Title: PLEOSDRAFT_1102997 (Hydroxyacid-oxoacid transhydrogenase), Pleurotus ostreatus

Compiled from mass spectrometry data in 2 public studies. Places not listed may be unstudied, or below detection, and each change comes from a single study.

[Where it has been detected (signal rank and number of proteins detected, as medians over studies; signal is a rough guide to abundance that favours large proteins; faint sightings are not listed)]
cultured cells — rank 1800 of 3900 (1 study)

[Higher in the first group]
xylose only vs glucose only as carbon source [Pleurotus ostreatus mycelium grown in submerged culture]: 4.7× (n=2)
70% glucose/30% xylose vs glucose only as carbon source [Pleurotus ostreatus mycelium grown in submerged culture]: 2.1× (n=2)
30% glucose/70% xylose vs glucose only as carbon source [Pleurotus ostreatus mycelium grown in submerged culture]: 1.8× (n=2)